**Proteome of the human MDA-MB-231 mesenchymal breast cancer cell line (rows 1–309 of 5577)**

MDA-MB-231 is a triple-negative, basal B (claudin-low) breast cancer line with mesenchymal, spindle-shaped morphology and high invasiveness. Cells were grown as monolayers in RPMI-1640 with fetal bovine serum and lysed whole for TMT-labelled proteomics.

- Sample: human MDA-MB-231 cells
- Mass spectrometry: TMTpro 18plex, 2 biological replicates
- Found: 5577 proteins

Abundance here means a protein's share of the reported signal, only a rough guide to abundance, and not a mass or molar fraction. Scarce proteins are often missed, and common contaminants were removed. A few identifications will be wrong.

| rank | symbol | protein name | abundance (%) |
| --- | --- | --- | --- |
| 1 | AHNAK | Neuroblast differentiation-associated protein AHNAK | 0.58 |
| 2 | PLEC | Plectin | 0.58 |
| 3 | VIM | Vimentin | 0.55 |
| 4 | GAPDH | Glyceraldehyde-3-phosphate dehydrogenase | 0.46 |
| 5 | DYNC1H1 | Cytoplasmic dynein 1 heavy chain 1 | 0.43 |
| 6 | PRKDC | DNA-dependent protein kinase catalytic subunit | 0.39 |
| 7 | SPTAN1 | Spectrin alpha chain, non-erythrocytic 1 | 0.31 |
| 8 | EEF1A1 | Elongation factor 1-alpha 1 | 0.3 |
| 9 | MYH9 | Myosin-9 | 0.28 |
| 10 | MYOF | Myoferlin | 0.27 |
| 11 | FASN | Fatty acid synthase | 0.26 |
| 12 | FLNA | Filamin-A | 0.25 |
| 13 | PKM | Pyruvate kinase PKM | 0.25 |
| 14 | H4C1 | Histone H4 | 0.24 |
| 15 | TLN1 | Talin-1 | 0.24 |
| 16 | GCN1 | Stalled ribosome sensor GCN1 | 0.23 |
| 17 | NPM1 | Nucleophosmin | 0.21 |
| 18 | PFN1 | Profilin-1 | 0.2 |
| 19 | CLTC | Clathrin heavy chain 1 | 0.2 |
| 20 | HSPD1 | 60 kDa heat shock protein, mitochondrial | 0.19 |
| 21 | SPTBN1 | Spectrin beta chain, non-erythrocytic 1 | 0.19 |
| 22 | HSPA8 | Heat shock cognate 71 kDa protein | 0.19 |
| 23 | FLNB | Filamin-B | 0.18 |
| 24 | LRPPRC | Leucine-rich PPR motif-containing protein, mitochondrial | 0.18 |
| 25 | HSP90B1 | Endoplasmin | 0.18 |
| 26 | NCL | Nucleolin | 0.17 |
| 27 | SNRNP200 | U5 small nuclear ribonucleoprotein 200 kDa helicase | 0.17 |
| 28 | CKAP5 | Cytoskeleton-associated protein 5 | 0.17 |
| 29 | ENO1 | Alpha-enolase | 0.17 |
| 30 | HSP90AA1 | Heat shock protein HSP 90-alpha | 0.16 |
| 31 | RPL4 | Large ribosomal subunit protein uL4 | 0.16 |
| 32 | PRPF8 | Pre-mRNA-processing-splicing factor 8 | 0.16 |
| 33 | ANXA2 | Annexin A2 | 0.16 |
| 34 | EEF2 | Elongation factor 2 | 0.15 |
| 35 | LDHA | L-lactate dehydrogenase A chain | 0.15 |
| 36 | MKI67 | Proliferation marker protein Ki-67 | 0.14 |
| 37 | SLC25A3 | Solute carrier family 25 member 3 | 0.14 |
| 38 | IPO5 | Importin-5 | 0.14 |
| 39 | XRCC6 | X-ray repair cross-complementing protein 6 | 0.14 |
| 40 | XPO1 | Exportin-1 | 0.14 |
| 41 | EIF3A | Eukaryotic translation initiation factor 3 subunit A | 0.14 |
| 42 | CSE1L | Exportin-2 | 0.14 |
| 43 | VCL | Vinculin | 0.14 |
| 44 | KPNB1 | Importin subunit beta-1 | 0.14 |
| 45 | VCP | Transitional endoplasmic reticulum ATPase | 0.14 |
| 46 | PARP1 | Poly [ADP-ribose] polymerase 1 | 0.14 |
| 47 | LMNA | Prelamin-A/C | 0.13 |
| 48 | CCT5 | T-complex protein 1 subunit epsilon | 0.13 |
| 49 | HSP90AB1 | Heat shock protein HSP 90-beta | 0.13 |
| 50 | KTN1 | Kinectin | 0.13 |
| 51 | PPIA | Peptidyl-prolyl cis-trans isomerase A | 0.13 |
| 52 | TARS1 | Threonine--tRNA ligase 1, cytoplasmic | 0.13 |
| 53 | CAD | Multifunctional protein CAD | 0.13 |
| 54 | HNRNPU | Heterogeneous nuclear ribonucleoprotein U | 0.13 |
| 55 | COPB1 | Coatomer subunit beta | 0.13 |
| 56 | CORO1C | Coronin-1C | 0.13 |
| 57 | DNMT1 | DNA (cytosine-5)-methyltransferase 1 | 0.13 |
| 58 | DHX9 | ATP-dependent RNA helicase A | 0.12 |
| 59 | HNRNPC | Heterogeneous nuclear ribonucleoproteins C1/C2 | 0.12 |
| 60 | ACLY | ATP-citrate synthase | 0.12 |
| 61 | PGK1 | Phosphoglycerate kinase 1 | 0.12 |
| 62 | ACTN4 | Alpha-actinin-4 | 0.12 |
| 63 | GART | Trifunctional purine biosynthetic protein adenosine-3 | 0.12 |
| 64 | KRT8 | Keratin, type II cytoskeletal 8 | 0.12 |
| 65 | MACF1 | Microtubule-actin cross-linking factor 1, isoforms 1/2/3/4/5 | 0.12 |
| 66 | RRBP1 | Ribosome-binding protein 1 | 0.12 |
| 67 | TPR | Nucleoprotein TPR | 0.12 |
| 68 | RANBP2 | E3 SUMO-protein ligase RanBP2 | 0.12 |
| 69 | CALR | Calreticulin | 0.12 |
| 70 | PSMD2 | 26S proteasome non-ATPase regulatory subunit 2 | 0.12 |
| 71 | XRCC5 | X-ray repair cross-complementing protein 5 | 0.12 |
| 72 | CCT3 | T-complex protein 1 subunit gamma | 0.12 |
| 73 | TCP1 | T-complex protein 1 subunit alpha | 0.12 |
| 74 | HSPH1 | Heat shock protein 105 kDa | 0.12 |
| 75 | ACTB | Actin, cytoplasmic 1 | 0.12 |
| 76 | MTHFD1 | C-1-tetrahydrofolate synthase, cytoplasmic | 0.12 |
| 77 | UBR4 | E3 ubiquitin-protein ligase UBR4 | 0.11 |
| 78 | ECPAS | Proteasome adapter and scaffold protein ECM29 | 0.11 |
| 79 | FLNC | Filamin-C | 0.11 |
| 80 | DST | Dystonin | 0.11 |
| 81 | SUPT16H | FACT complex subunit SPT16 | 0.11 |
| 82 | STIP1 | Stress-induced-phosphoprotein 1 | 0.11 |
| 83 | HNRNPM | Heterogeneous nuclear ribonucleoprotein M | 0.11 |
| 84 | HNRNPK | Heterogeneous nuclear ribonucleoprotein K | 0.11 |
| 85 | ACTN1 | Alpha-actinin-1 | 0.11 |
| 86 | HSPA4 | Heat shock 70 kDa protein 4 | 0.11 |
| 87 | YARS1 | Tyrosine--tRNA ligase, cytoplasmic | 0.11 |
| 88 | HEATR1 | HEAT repeat-containing protein 1 | 0.11 |
| 89 | IQGAP1 | Ras GTPase-activating-like protein IQGAP1 | 0.11 |
| 90 | ANXA1 | Annexin A1 | 0.11 |
| 91 | ANXA6 | Annexin A6 | 0.11 |
| 92 | EIF4G1 | Eukaryotic translation initiation factor 4 gamma 1 | 0.11 |
| 93 | CCT8 | T-complex protein 1 subunit theta | 0.11 |
| 94 | EIF4G2 | Eukaryotic translation initiation factor 4 gamma 2 | 0.1 |
| 95 | CCT7 | T-complex protein 1 subunit eta | 0.1 |
| 96 | CCT2 | T-complex protein 1 subunit beta | 0.1 |
| 97 | EIF5A | Eukaryotic translation initiation factor 5A-1 | 0.1 |
| 98 | EPRS1 | Bifunctional glutamate/proline--tRNA ligase | 0.1 |
| 99 | TXN | Thioredoxin | 0.1 |
| 100 | RPLP0 | Large ribosomal subunit protein uL10 | 0.1 |
| 101 | CCT4 | T-complex protein 1 subunit delta | 0.1 |
| 102 | H2BC12L | Histone H2B type F-S | 0.1 |
| 103 | CCT6A | T-complex protein 1 subunit zeta | 0.1 |
| 104 | DDX21 | Nucleolar RNA helicase 2 | 0.098 |
| 105 | HSPA5 | Endoplasmic reticulum chaperone BiP | 0.098 |
| 106 | NOLC1 | Nucleolar and coiled-body phosphoprotein 1 | 0.098 |
| 107 | H1-4 | Histone H1.4 | 0.098 |
| 108 | MYBBP1A | Myb-binding protein 1A | 0.097 |
| 109 | NCAPD2 | Condensin complex subunit 1 | 0.096 |
| 110 | EIF5B | Eukaryotic translation initiation factor 5B | 0.096 |
| 111 | TOP2A | DNA topoisomerase 2-alpha | 0.095 |
| 112 | HUWE1 | E3 ubiquitin-protein ligase HUWE1 | 0.095 |
| 113 | CLIC1 | Chloride intracellular channel protein 1 | 0.094 |
| 114 | EEF1G | Elongation factor 1-gamma | 0.094 |
| 115 | NAMPT | Nicotinamide phosphoribosyltransferase | 0.092 |
| 116 | RPS2 | Small ribosomal subunit protein uS5 | 0.092 |
| 117 | COPA | Coatomer subunit alpha | 0.092 |
| 118 | IPO7 | Importin-7 | 0.092 |
| 119 | ABCE1 | ATP-binding cassette sub-family E member 1 | 0.091 |
| 120 | TPI1 | Triosephosphate isomerase | 0.091 |
| 121 | H1-2 | Histone H1.2 | 0.091 |
| 122 | HSPA1B | Heat shock 70 kDa protein 1B | 0.09 |
| 123 | ILF3 | Interleukin enhancer-binding factor 3 | 0.09 |
| 124 | PFKP | ATP-dependent 6-phosphofructokinase, platelet type | 0.09 |
| 125 | UBA1 | Ubiquitin-like modifier-activating enzyme 1 | 0.09 |
| 126 | MAP4 | Microtubule-associated protein 4 | 0.089 |
| 127 | EFTUD2 | 116 kDa U5 small nuclear ribonucleoprotein component | 0.089 |
| 128 | YWHAZ | 14-3-3 protein zeta/delta | 0.088 |
| 129 | ANXA5 | Annexin A5 | 0.087 |
| 130 | ALDOA | Fructose-bisphosphate aldolase A | 0.087 |
| 131 | CFL1 | Cofilin-1 | 0.087 |
| 132 | RARS1 | Arginine--tRNA ligase, cytoplasmic | 0.087 |
| 133 | WDR1 | WD repeat-containing protein 1 | 0.086 |
| 134 | IMPDH2 | Inosine-5'-monophosphate dehydrogenase 2 | 0.086 |
| 135 | RPSA | Small ribosomal subunit protein uS2 | 0.086 |
| 136 | PDCD6IP | Programmed cell death 6-interacting protein | 0.085 |
| 137 | SYNE2 | Nesprin-2 | 0.085 |
| 138 | SF3B3 | Splicing factor 3B subunit 3 | 0.084 |
| 139 | NUMA1 | Nuclear mitotic apparatus protein 1 | 0.084 |
| 140 | DDB1 | DNA damage-binding protein 1 | 0.084 |
| 141 | UTP20 | Small subunit processome component 20 homolog | 0.083 |
| 142 | HADHA | Trifunctional enzyme subunit alpha, mitochondrial | 0.083 |
| 143 | AHCY | Adenosylhomocysteinase | 0.082 |
| 144 | XPO5 | Exportin-5 | 0.082 |
| 145 | RB1 | Retinoblastoma-associated protein | 0.082 |
| 146 | EIF3M | Eukaryotic translation initiation factor 3 subunit M | 0.082 |
| 147 | DHX15 | ATP-dependent RNA helicase DHX15 | 0.082 |
| 148 | RPA1 | Replication protein A 70 kDa DNA-binding subunit | 0.081 |
| 149 | MYO1C | Unconventional myosin-Ic | 0.081 |
| 150 | SMC3 | Structural maintenance of chromosomes protein 3 | 0.081 |
| 151 | DDX1 | ATP-dependent RNA helicase DDX1 | 0.081 |
| 152 | ETF1 | Eukaryotic peptide chain release factor subunit 1 | 0.08 |
| 153 | HNRNPD | Heterogeneous nuclear ribonucleoprotein D0 | 0.08 |
| 154 | TKT | Transketolase | 0.08 |
| 155 | CSDE1 | Cold shock domain-containing protein E1 | 0.08 |
| 156 | TOP1 | DNA topoisomerase 1 | 0.08 |
| 157 | RPS3 | Small ribosomal subunit protein uS3 | 0.08 |
| 158 | TFRC | Transferrin receptor protein 1 | 0.08 |
| 159 | VDAC1 | Non-selective voltage-gated ion channel VDAC1 | 0.08 |
| 160 | TALDO1 | Transaldolase | 0.08 |
| 161 | GDI2 | Rab GDP dissociation inhibitor beta | 0.08 |
| 162 | CAND1 | Cullin-associated NEDD8-dissociated protein 1 | 0.079 |
| 163 | RRP12 | RRP12-like protein | 0.079 |
| 164 | SMC1A | Structural maintenance of chromosomes protein 1A | 0.079 |
| 165 | SMC2 | Structural maintenance of chromosomes protein 2 | 0.079 |
| 166 | RACK1 | Small ribosomal subunit protein RACK1 | 0.079 |
| 167 | RPL7 | Large ribosomal subunit protein uL30 | 0.079 |
| 168 | GTPBP4 | GTP-binding protein 4 | 0.079 |
| 169 | ATP5F1B | ATP synthase F(1) complex subunit beta, mitochondrial | 0.078 |
| 170 | DHX30 | ATP-dependent RNA helicase DHX30 | 0.078 |
| 171 | ATP1A1 | Sodium/potassium-transporting ATPase subunit alpha-1 | 0.078 |
| 172 | CNOT1 | CCR4-NOT transcription complex subunit 1 | 0.078 |
| 173 | RPL7A | Large ribosomal subunit protein eL8 | 0.078 |
| 174 | RPS3A | Small ribosomal subunit protein eS1 | 0.078 |
| 175 | KRT18 | Keratin, type I cytoskeletal 18 | 0.077 |
| 176 | EIF3B | Eukaryotic translation initiation factor 3 subunit B | 0.077 |
| 177 | EIF3E | Eukaryotic translation initiation factor 3 subunit E | 0.077 |
| 178 | NPEPPS | Puromycin-sensitive aminopeptidase | 0.076 |
| 179 | TPX2 | Targeting protein for Xklp2 | 0.076 |
| 180 | CIP2A | Protein CIP2A | 0.076 |
| 181 | PDCD11 | Protein RRP5 homolog | 0.076 |
| 182 | CUL4B | Cullin-4B | 0.075 |
| 183 | HSPA9 | Stress-70 protein, mitochondrial | 0.075 |
| 184 | IARS1 | Isoleucine--tRNA ligase, cytoplasmic | 0.075 |
| 185 | TOP2B | DNA topoisomerase 2-beta | 0.075 |
| 186 | NNT | NAD(P) transhydrogenase, mitochondrial | 0.075 |
| 187 | KHSRP | Far upstream element-binding protein 2 | 0.075 |
| 188 | SMC4 | Structural maintenance of chromosomes protein 4 | 0.075 |
| 189 | WDR3 | WD repeat-containing protein 3 | 0.075 |
| 190 | HYOU1 | Hypoxia up-regulated protein 1 | 0.074 |
| 191 | ARCN1 | Coatomer subunit delta | 0.074 |
| 192 | RPS16 | Small ribosomal subunit protein uS9 | 0.074 |
| 193 | NAP1L1 | Nucleosome assembly protein 1-like 1 | 0.073 |
| 194 | MDN1 | Midasin | 0.073 |
| 195 | ACSL4 | Long-chain-fatty-acid--CoA ligase 4 | 0.072 |
| 196 | MCMBP | Mini-chromosome maintenance complex-binding protein | 0.072 |
| 197 | TRRAP | Transformation/transcription domain-associated protein | 0.072 |
| 198 | TUBB | Tubulin beta chain | 0.072 |
| 199 | RPS9 | Small ribosomal subunit protein uS4 | 0.071 |
| 200 | DNM2 | Dynamin-2 | 0.071 |
| 201 | NAA15 | N-alpha-acetyltransferase 15, NatA auxiliary subunit | 0.071 |
| 202 | EEF1D | Elongation factor 1-delta | 0.07 |
| 203 | ILF2 | Interleukin enhancer-binding factor 2 | 0.07 |
| 204 | PDS5A | Sister chromatid cohesion protein PDS5 homolog A | 0.07 |
| 205 | MYH10 | Myosin-10 | 0.07 |
| 206 | MAP1B | Microtubule-associated protein 1B | 0.07 |
| 207 | DDX46 | Probable ATP-dependent RNA helicase DDX46 | 0.07 |
| 208 | UTRN | Utrophin | 0.069 |
| 209 | PGAM1 | Phosphoglycerate mutase 1 | 0.069 |
| 210 | RANGAP1 | Ran GTPase-activating protein 1 | 0.069 |
| 211 | TAGLN2 | Transgelin-2 | 0.069 |
| 212 | PRKCSH | Glucosidase 2 subunit beta | 0.069 |
| 213 | RPS4X | Small ribosomal subunit protein eS4, X isoform | 0.069 |
| 214 | RNH1 | Ribonuclease inhibitor | 0.069 |
| 215 | RPL23 | Large ribosomal subunit protein uL14 | 0.069 |
| 216 | CKAP4 | Cytoskeleton-associated protein 4 | 0.069 |
| 217 | MDH2 | Malate dehydrogenase, mitochondrial | 0.069 |
| 218 | VARS1 | Valine--tRNA ligase | 0.068 |
| 219 | DEK | Protein DEK | 0.068 |
| 220 | SRP72 | Signal recognition particle subunit SRP72 | 0.068 |
| 221 | MCM2 | DNA replication licensing factor MCM2 | 0.067 |
| 222 | PSMD1 | 26S proteasome non-ATPase regulatory subunit 1 | 0.067 |
| 223 | LDHB | L-lactate dehydrogenase B chain | 0.067 |
| 224 | EPB41L2 | Band 4.1-like protein 2 | 0.067 |
| 225 | KIF5B | Kinesin-1 heavy chain | 0.067 |
| 226 | PHB2 | Prohibitin-2 | 0.067 |
| 227 | DIAPH1 | Protein diaphanous homolog 1 | 0.067 |
| 228 | ATIC | Bifunctional purine biosynthesis protein ATIC | 0.067 |
| 229 | PPID | Peptidyl-prolyl cis-trans isomerase D | 0.067 |
| 230 | PGM1 | Phosphoglucomutase-1 | 0.067 |
| 231 | PSMD11 | 26S proteasome non-ATPase regulatory subunit 11 | 0.067 |
| 232 | P4HB | Protein disulfide-isomerase | 0.066 |
| 233 | HDLBP | Vigilin | 0.066 |
| 234 | HMGA1 | High mobility group protein HMG-I/HMG-Y | 0.066 |
| 235 | SF3B2 | Splicing factor 3B subunit 2 | 0.065 |
| 236 | SMCHD1 | Structural maintenance of chromosomes flexible hinge domain-containing protein 1 | 0.065 |
| 237 | PNP | Purine nucleoside phosphorylase | 0.065 |
| 238 | RPL11 | Large ribosomal subunit protein uL5 | 0.065 |
| 239 | DSP | Desmoplakin | 0.065 |
| 240 | NUP205 | Nuclear pore complex protein Nup205 | 0.065 |
| 241 | MSH6 | DNA mismatch repair protein Msh6 | 0.065 |
| 242 | PSMC2 | 26S proteasome regulatory subunit 7 | 0.065 |
| 243 | VPS35 | Vacuolar protein sorting-associated protein 35 | 0.065 |
| 244 | BZW1 | eIF5-mimic protein 2 | 0.065 |
| 245 | KARS1 | Lysine--tRNA ligase | 0.065 |
| 246 | EZR | Ezrin | 0.065 |
| 247 | IMMT | MICOS complex subunit MIC60 | 0.065 |
| 248 | HSPE1 | 10 kDa heat shock protein, mitochondrial | 0.065 |
| 249 | CAP1 | Adenylyl cyclase-associated protein 1 | 0.065 |
| 250 | RPL10A | Large ribosomal subunit protein uL1 | 0.064 |
| 251 | EIF3CL | Eukaryotic translation initiation factor 3 subunit C-like protein | 0.064 |
| 252 | GPI | Glucose-6-phosphate isomerase | 0.064 |
| 253 | PRDX3 | Thioredoxin-dependent peroxide reductase, mitochondrial | 0.064 |
| 254 | NCAPG | Condensin complex subunit 3 | 0.064 |
| 255 | SF3B1 | Splicing factor 3B subunit 1 | 0.064 |
| 256 | TNPO1 | Transportin-1 | 0.064 |
| 257 | NUDC | Nuclear migration protein nudC | 0.063 |
| 258 | ITGA2 | Integrin alpha-2 | 0.063 |
| 259 | RPL18 | Large ribosomal subunit protein eL18 | 0.063 |
| 260 | RPL3 | Large ribosomal subunit protein uL3 | 0.063 |
| 261 | AARS1 | Alanine--tRNA ligase, cytoplasmic | 0.063 |
| 262 | GTF2I | General transcription factor II-I | 0.063 |
| 263 | PRDX6 | Peroxiredoxin-6 | 0.063 |
| 264 | PDIA4 | Protein disulfide-isomerase A4 | 0.063 |
| 265 | XPOT | Exportin-T | 0.063 |
| 266 | TCOF1 | Treacle protein | 0.062 |
| 267 | LRBA | Lipopolysaccharide-responsive and beige-like anchor protein | 0.062 |
| 268 | AP2A1 | AP-2 complex subunit alpha-1 | 0.062 |
| 269 | PRDX1 | Peroxiredoxin-1 | 0.062 |
| 270 | MYO6 | Unconventional myosin-VI | 0.062 |
| 271 | LARS1 | Leucine--tRNA ligase, cytoplasmic | 0.062 |
| 272 | OLA1 | Obg-like ATPase 1 | 0.061 |
| 273 | MSN | Moesin | 0.061 |
| 274 | NUP93 | Nuclear pore complex protein Nup93 | 0.061 |
| 275 | EEA1 | Early endosome antigen 1 | 0.061 |
| 276 | RSL1D1 | Ribosomal L1 domain-containing protein 1 | 0.061 |
| 277 | KRT19 | Keratin, type I cytoskeletal 19 | 0.061 |
| 278 | XRN2 | 5'-3' exoribonuclease 2 | 0.061 |
| 279 | PA2G4 | Proliferation-associated protein 2G4 | 0.061 |
| 280 | TPP2 | Tripeptidyl-peptidase 2 | 0.061 |
| 281 | TRIM28 | Transcription intermediary factor 1-beta | 0.061 |
| 282 | GOT2 | Aspartate aminotransferase, mitochondrial | 0.061 |
| 283 | DDX5 | Probable ATP-dependent RNA helicase DDX5 | 0.061 |
| 284 | ARPC2 | Actin-related protein 2/3 complex subunit 2 | 0.061 |
| 285 | NSF | Vesicle-fusing ATPase | 0.061 |
| 286 | LRRC59 | Leucine-rich repeat-containing protein 59 | 0.06 |
| 287 | RPL28 | Large ribosomal subunit protein eL28 | 0.06 |
| 288 | DDX3X | ATP-dependent RNA helicase DDX3X | 0.06 |
| 289 | RPL6 | Large ribosomal subunit protein eL6 | 0.06 |
| 290 | LETM1 | Mitochondrial proton/calcium exchanger protein | 0.06 |
| 291 | HSD17B11 | Estradiol 17-beta-dehydrogenase 11 | 0.06 |
| 292 | RPS13 | Small ribosomal subunit protein uS15 | 0.059 |
| 293 | RUVBL1 | RuvB-like 1 | 0.059 |
| 294 | ALDH18A1 | Delta-1-pyrroline-5-carboxylate synthase | 0.059 |
| 295 | DIS3 | Exosome complex exonuclease RRP44 | 0.059 |
| 296 | MATR3 | Matrin-3 | 0.059 |
| 297 | RAB7A | Ras-related protein Rab-7a | 0.059 |
| 298 | TPT1 | Translationally-controlled tumor protein | 0.059 |
| 299 | FKBP4 | Peptidyl-prolyl cis-trans isomerase FKBP4 | 0.059 |
| 300 | POLR2A | DNA-directed RNA polymerase II subunit RPB1 | 0.059 |
| 301 | RUVBL2 | RuvB-like 2 | 0.059 |
| 302 | MCM5 | DNA replication licensing factor MCM5 | 0.058 |
| 303 | SYMPK | Symplekin | 0.058 |
| 304 | SSRP1 | FACT complex subunit SSRP1 | 0.058 |
| 305 | PSME3 | Proteasome activator complex subunit 3 | 0.058 |
| 306 | SND1 | Staphylococcal nuclease domain-containing protein 1 | 0.058 |
| 307 | GARS1 | Glycine--tRNA ligase | 0.058 |
| 308 | NASP | Nuclear autoantigenic sperm protein | 0.058 |
| 309 | FLII | Protein flightless-1 homolog | 0.057 |

Vimentin is among the three most abundant proteins, and focal adhesion and actomyosin components such as talin-1, filamin-A, vinculin and myosin-9 are prominent, fitting a migratory mesenchymal cell. Simple-epithelial keratins are not among the most abundant proteins.